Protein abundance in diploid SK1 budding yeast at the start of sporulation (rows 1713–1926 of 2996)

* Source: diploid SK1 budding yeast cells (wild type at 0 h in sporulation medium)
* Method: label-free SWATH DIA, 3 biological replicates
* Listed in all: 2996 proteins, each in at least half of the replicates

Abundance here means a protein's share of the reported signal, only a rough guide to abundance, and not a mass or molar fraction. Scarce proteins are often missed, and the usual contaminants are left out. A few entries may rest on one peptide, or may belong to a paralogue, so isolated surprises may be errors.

| rank | gene | protein name | share (ppm) |
| --- | --- | --- | --- |
| 1713 | SAF1 | SCF-associated factor 1 | 32 |
| 1714 | GDA1 | Guanosine-diphosphatase | 32 |
| 1715 | RLP24 | Ribosome biogenesis protein RLP24 | 32 |
| 1716 | SAS10 | Something about silencing protein 10 | 32 |
| 1717 | MRP2 | Small ribosomal subunit protein uS14m | 31 |
| 1718 | SEY1 | Protein SEY1 | 31 |
| 1719 | DIS3 | Exosome complex exonuclease DIS3 | 31 |
| 1720 | MCX1 | ATP-dependent clpX-like chaperone, mitochondrial | 31 |
| 1721 | c("YFL030W |  | 31 |
| 1722 | SWP1 | Dolichyl-diphosphooligosaccharide--protein glycosyltransferase subunit SWP1 | 31 |
| 1723 | IRC18 | Outer spore wall protein 6 | 31 |
| 1724 | HMO1 | High mobility group protein 1 | 31 |
| 1725 | TRP4 | Anthranilate phosphoribosyltransferase | 31 |
| 1726 | GRE1 | Protein GRE1 | 31 |
| 1727 | CYC8 | General transcriptional corepressor CYC8 | 31 |
| 1728 | YKR018C | IML2-like protein YKR018C | 31 |
| 1729 | YHI9 | Uncharacterized isomerase YHI9 | 31 |
| 1730 | ISN1 | IMP-specific 5'-nucleotidase 1 | 31 |
| 1731 | DOM34 | Protein DOM34 | 31 |
| 1732 | FTH1 | Iron transporter FTH1 | 31 |
| 1733 | EDC3 | Enhancer of mRNA-decapping protein 3 | 31 |
| 1734 | NUS1 | Dehydrodolichyl diphosphate synthase complex subunit NUS1 | 31 |
| 1735 | KTI12 | Protein KTI12 | 31 |
| 1736 | ERG3 | Delta(7)-sterol 5(6)-desaturase ERG3 | 30 |
| 1737 | ERV25 | Endoplasmic reticulum vesicle protein 25 | 30 |
| 1738 | NIP7 | 60S ribosome subunit biogenesis protein NIP7 | 30 |
| 1739 | LHS1 | Heat shock protein 70 homolog LHS1 | 30 |
| 1740 | TAF5 | SAGA complex/transcription factor TFIID complex subunit TAF5 | 30 |
| 1741 | HRT1 | RING-box protein HRT1 | 30 |
| 1742 | SCH9 | Serine/threonine-protein kinase SCH9 | 30 |
| 1743 | IST2 | Increased sodium tolerance protein 2 | 30 |
| 1744 | CKI1 | Choline kinase | 30 |
| 1745 | LSM1 | LSM1-LSM7 complex subunit LSM1 | 30 |
| 1746 | AIM21 | Altered inheritance of mitochondria protein 21 | 30 |
| 1747 | c("YDL225W |  | 30 |
| 1748 | ABD1 | mRNA cap guanine-N(7) methyltransferase | 30 |
| 1749 | LCB2 | Serine palmitoyltransferase 2 | 30 |
| 1750 | CDC8 | Thymidylate kinase | 30 |
| 1751 | SMI1 | Cell wall assembly regulator SMI1 | 30 |
| 1752 | BNA3 | Probable kynurenine--oxoglutarate transaminase BNA3 | 30 |
| 1753 | COX7 | Cytochrome c oxidase subunit 7, mitochondrial | 30 |
| 1754 | PIR5 | Cell wall protein PIR5 | 30 |
| 1755 | RRP46 | Exosome complex component RRP46 | 30 |
| 1756 | YDR061W | Uncharacterized ABC transporter ATP-binding protein YDR061W | 30 |
| 1757 | c("YER027C |  | 30 |
| 1758 | RIO2 | Serine/threonine-protein kinase RIO2 | 30 |
| 1759 | PRS2 | Ribose-phosphate pyrophosphokinase 2 | 30 |
| 1760 | STU2 | Protein STU2 | 30 |
| 1761 | MRPL9 | Large ribosomal subunit protein uL3m | 29 |
| 1762 | MRP7 | Large ribosomal subunit protein bL27m | 29 |
| 1763 | HSP31 | Glutathione-independent glyoxalase HSP31 | 29 |
| 1764 | BUG1 | Binder of USO1 and GRH1 protein 1 | 29 |
| 1765 | RFA3 | Replication factor A protein 3 | 29 |
| 1766 | IGO1 | mRNA stability protein IGO1 | 29 |
| 1767 | NDT80 | Meiosis-specific transcription factor NDT80 | 29 |
| 1768 | MCM5 | Minichromosome maintenance protein 5 | 29 |
| 1769 | ECI1 | 3,2-trans-enoyl-CoA isomerase | 29 |
| 1770 | SSO2 | Protein SSO2 | 29 |
| 1771 | REG1 | Resistance to glucose repression protein 1 | 29 |
| 1772 | PAR32 | Protein PAR32 | 29 |
| 1773 | TRM5 | tRNA (guanine(37)-N(1))-methyltransferase | 29 |
| 1774 | HRR25 | Casein kinase I homolog HRR25 | 29 |
| 1775 | RIX7 | Ribosome biogenesis ATPase RIX7 | 29 |
| 1776 | TMT1 | Trans-aconitate 3-methyltransferase | 29 |
| 1777 | YOR111W | dTTP/UTP pyrophosphatase | 29 |
| 1778 | ARE2 | Sterol O-acyltransferase 2 | 29 |
| 1779 | DPB4 | DNA polymerase epsilon subunit D | 29 |
| 1780 | c("YFR023W |  | 29 |
| 1781 | MRPL39 | Large ribosomal subunit protein bL33m | 29 |
| 1782 | ARP9 | Actin-like protein ARP9 | 29 |
| 1783 | IMP3 | U3 small nucleolar ribonucleoprotein protein IMP3 | 29 |
| 1784 | RFC3 | Replication factor C subunit 3 | 29 |
| 1785 | KAP104 | Importin subunit beta-2 | 29 |
| 1786 | MPC3 | Mitochondrial pyruvate carrier 3 | 29 |
| 1787 | RPC37 | DNA-directed RNA polymerase III subunit RPC5 | 28 |
| 1788 | YCH1 | CDC25-like phosphatase YCH1 | 28 |
| 1789 | c("YBR121C |  | 28 |
| 1790 | HBS1 | Elongation factor 1 alpha-like protein | 28 |
| 1791 | YGR017W | Uncharacterized protein YGR017W | 28 |
| 1792 | HED1 | Meiosis-specific protein HED1 | 28 |
| 1793 | c("YPL058C |  | 28 |
| 1794 | SGA1 | Glucoamylase, intracellular sporulation-specific | 28 |
| 1795 | ASF1 | Histone chaperone ASF1 | 28 |
| 1796 | REX2 | Oligoribonuclease, mitochondrial | 28 |
| 1797 | c("YFL039C |  | 28 |
| 1798 | MRPL49 | Large ribosomal subunit protein bL21m | 28 |
| 1799 | MRPL27 | Large ribosomal subunit protein mL41 | 28 |
| 1800 | RPD3 | Histone deacetylase RPD3 | 28 |
| 1801 | MRPL50 | Large ribosomal subunit protein bL9m | 28 |
| 1802 | PLP2 | Phosducin-like protein 2 | 28 |
| 1803 | AOS1 | DNA damage tolerance protein RHC31 | 28 |
| 1804 | LEM3 | Phospholipid-transporting ATPase accessory subunit LEM3 | 28 |
| 1805 | MYO5 | Myosin-5 | 28 |
| 1806 | HPA2 | Histone acetyltransferase HPA2 | 28 |
| 1807 | UNDEF_SK1_1366-2499 |  | 28 |
| 1808 | RSC9 | Chromatin structure-remodeling complex subunit RSC9 | 28 |
| 1809 | OTU1 | Ubiquitin thioesterase OTU1 | 28 |
| 1810 | YPR078C | Uncharacterized protein YPR078C | 28 |
| 1811 | BRX1 | Ribosome biogenesis protein BRX1 | 28 |
| 1812 | MRPL36 | Large ribosomal subunit protein bL31m | 27 |
| 1813 | RPB5 | DNA-directed RNA polymerases I, II, and III subunit RPABC1 | 27 |
| 1814 | PRP5 | Pre-mRNA-processing ATP-dependent RNA helicase PRP5 | 27 |
| 1815 | HXT2 | High-affinity glucose transporter HXT2 | 27 |
| 1816 | OSH6 | Oxysterol-binding protein homolog 6 | 27 |
| 1817 | RPB9 | DNA-directed RNA polymerase II subunit RPB9 | 27 |
| 1818 | LSB5 | LAS seventeen-binding protein 5 | 27 |
| 1819 | CCW14 | Covalently-linked cell wall protein 14 | 27 |
| 1820 | FMP40 | Protein adenylyltransferase SelO, mitochondrial | 27 |
| 1821 | SDC1 | COMPASS component SDC1 | 27 |
| 1822 | c("YDR332W |  | 27 |
| 1823 | SUS1 | SAGA complex subunit SUS1 | 27 |
| 1824 | BUR6 | Negative cofactor 2 complex subunit alpha | 27 |
| 1825 | RRP4 | Exosome complex component RRP4 | 27 |
| 1826 | ADD66 | Proteasome assembly chaperone 2 | 27 |
| 1827 | NOP53 | Ribosome biogenesis protein NOP53 | 27 |
| 1828 | EMG1 | Ribosomal RNA small subunit methyltransferase NEP1 | 27 |
| 1829 | YBR137W | UPF0303 protein YBR137W | 27 |
| 1830 | PIC2 | Mitochondrial phosphate carrier protein 2 | 26 |
| 1831 | PFS1 | Prospore formation at selected spindle poles protein 1 | 26 |
| 1832 | MUM2 | Protein MUM2 | 26 |
| 1833 | LTP1 | Low molecular weight phosphotyrosine protein phosphatase | 26 |
| 1834 | DTD1 | D-aminoacyl-tRNA deacylase | 26 |
| 1835 | SMD3 | Small nuclear ribonucleoprotein Sm D3 | 26 |
| 1836 | MAK21 | Ribosome biogenesis protein MAK21 | 26 |
| 1837 | NMA111 | Pro-apoptotic serine protease NMA111 | 26 |
| 1838 | CMK1 | Calcium/calmodulin-dependent protein kinase I | 26 |
| 1839 | SRT1 | Dehydrodolichyl diphosphate synthase complex subunit SRT1 | 26 |
| 1840 | SCJ1 | DnaJ-related protein SCJ1 | 26 |
| 1841 | UTP23 | rRNA-processing protein UTP23 | 26 |
| 1842 | MCM3 | DNA replication licensing factor MCM3 | 26 |
| 1843 | ELP3 | Elongator complex protein 3 | 26 |
| 1844 | SKI6 | Exosome complex component SKI6 | 26 |
| 1845 | PAF1 | RNA polymerase II-associated protein 1 | 26 |
| 1846 | TRM82 | tRNA (guanine-N(7)-)-methyltransferase non-catalytic subunit TRM82 | 26 |
| 1847 | BNA1 | 3-hydroxyanthranilate 3,4-dioxygenase | 25 |
| 1848 | RRP42 | Exosome complex component RRP42 | 25 |
| 1849 | CPT1 | Cholinephosphotransferase 1 | 25 |
| 1850 | YTA12 | Mitochondrial inner membrane m-AAA protease component YTA12 | 25 |
| 1851 | MTR4 | ATP-dependent RNA helicase DOB1 | 25 |
| 1852 | AIM18 | Altered inheritance of mitochondria protein 18, mitochondrial | 25 |
| 1853 | UBC4 | Ubiquitin-conjugating enzyme E2 4 | 25 |
| 1854 | c("YBR001C |  | 25 |
| 1855 | NCB2 | Negative cofactor 2 complex subunit beta | 25 |
| 1856 | CTS2 | Sporulation-specific chitinase 2 | 25 |
| 1857 | FSH3 | Family of serine hydrolases 3 | 25 |
| 1858 | SET2 | Histone-lysine N-methyltransferase, H3 lysine-36 specific | 25 |
| 1859 | YVH1 | Tyrosine-protein phosphatase YVH1 | 25 |
| 1860 | ECM1 | Shuttling pre-60S factor ECM1 | 25 |
| 1861 | PRS4 | Ribose-phosphate pyrophosphokinase 4 | 25 |
| 1862 | CIC1 | Proteasome-interacting protein CIC1 | 25 |
| 1863 | RSM27 | Small ribosomal subunit protein mS33 | 25 |
| 1864 | YSP3 | Subtilisin-like protease 3 | 25 |
| 1865 | UTP10 | U3 small nucleolar RNA-associated protein 10 | 25 |
| 1866 | YBR062C | Uncharacterized RING finger protein YBR062C | 25 |
| 1867 | NOC2 | Nucleolar complex protein 2 | 25 |
| 1868 | SLF1 | Protein SLF1 | 25 |
| 1869 | UBX5 | UBX domain-containing protein 5 | 25 |
| 1870 | YDR115W | Large ribosomal subunit protein bL34m | 24 |
| 1871 | WHI3 | Protein WHI3 | 24 |
| 1872 | c("YDR071C |  | 24 |
| 1873 | KIN2 | Serine/threonine-protein kinase KIN2 | 24 |
| 1874 | RCF2 | Respiratory supercomplex factor 2, mitochondrial | 24 |
| 1875 | c("YCR102C |  | 24 |
| 1876 | GTS1 | Protein GTS1 | 24 |
| 1877 | c("YNL117W |  | 24 |
| 1878 | EBP2 | rRNA-processing protein EBP2 | 24 |
| 1879 | PAN6 | Pantoate--beta-alanine ligase | 24 |
| 1880 | c("YIL075C |  | 24 |
| 1881 | KRE9 | Cell wall synthesis protein KRE9 | 24 |
| 1882 | UBX7 | UBX domain-containing protein 7 | 24 |
| 1883 | c("YGR038W |  | 24 |
| 1884 | YGK1 | 5'-deoxynucleotidase YGK1 | 24 |
| 1885 | CEG1 | mRNA-capping enzyme subunit alpha | 24 |
| 1886 | PBA1 | Proteasome chaperone 1 | 24 |
| 1887 | LSO1 | Protein LSO1 | 24 |
| 1888 | SER3 | D-3-phosphoglycerate dehydrogenase 1 | 24 |
| 1889 | OST3 | Dolichyl-diphosphooligosaccharide--protein glycosyltransferase subunit 3 | 24 |
| 1890 | USA1 | U1 SNP1-associating protein 1 | 24 |
| 1891 | SPS19 | Peroxisomal 2,4-dienoyl-CoA reductase SPS19 [(3E)-enoyl-CoA-producing] | 24 |
| 1892 | YPT31 | GTP-binding protein YPT31/YPT8 | 24 |
| 1893 | VMA9 | V-type proton ATPase subunit e | 24 |
| 1894 | IFA38 | Very-long-chain 3-oxoacyl-CoA reductase | 24 |
| 1895 | ESF2 | Pre-rRNA-processing protein ESF2 | 24 |
| 1896 | UBP15 | Ubiquitin carboxyl-terminal hydrolase 15 | 24 |
| 1897 | LDO16 | Lipid droplet organization protein LDO16 | 24 |
| 1898 | PUF4 | Pumilio homology domain family member 4 | 23 |
| 1899 | APL4 | AP-1 complex subunit gamma-1 | 23 |
| 1900 | MPD1 | Protein disulfide-isomerase MPD1 | 23 |
| 1901 | YGR210C | Uncharacterized GTP-binding protein YGR210C | 23 |
| 1902 | SFH1 | Chromatin structure-remodeling complex subunit SFH1 | 23 |
| 1903 | c("YBR214W |  | 23 |
| 1904 | APD1 | Actin patches distal protein 1 | 23 |
| 1905 | SRP14 | Signal recognition particle subunit SRP14 | 23 |
| 1906 | YRA2 | RNA annealing protein YRA2 | 23 |
| 1907 | ADR1 | Regulatory protein ADR1 | 23 |
| 1908 | ELP2 | Elongator complex protein 2 | 23 |
| 1909 | WHI2 | Growth regulation protein | 23 |
| 1910 | NUP159 | Nucleoporin NUP159 | 23 |
| 1911 | CBF1 | Centromere-binding protein 1 | 23 |
| 1912 | RPA12 | DNA-directed RNA polymerase I subunit RPA12 | 23 |
| 1913 | YGR021W | Probable transcriptional regulatory protein HAH1 | 23 |
| 1914 | MNN11 | Probable alpha-1,6-mannosyltransferase MNN11 | 23 |
| 1915 | NNT1 | Protein N-terminal and lysine N-methyltransferase EFM7 | 23 |
| 1916 | NOT5 | General negative regulator of transcription subunit 5 | 22 |
| 1917 | SMX2 | Small nuclear ribonucleoprotein G | 22 |
| 1918 | STB3 | Protein STB3 | 22 |
| 1919 | c("YNL185C |  | 22 |
| 1920 | CCR4 | CCR4-Not complex 3'-5'-exoribonuclease subunit Ccr4 | 22 |
| 1921 | YNL040W | Putative alanyl-tRNA editing protein alaX | 22 |
| 1922 | ZIM17 | Mitochondrial protein import protein ZIM17 | 22 |
| 1923 | NAM7 | ATP-dependent helicase NAM7 | 22 |
| 1924 | MBR1 | Mitochondrial biogenesis regulation protein 1 | 22 |
| 1925 | LOC1 | 60S ribosomal subunit assembly/export protein LOC1 | 22 |
| 1926 | TOP2 | DNA topoisomerase 2 | 22 |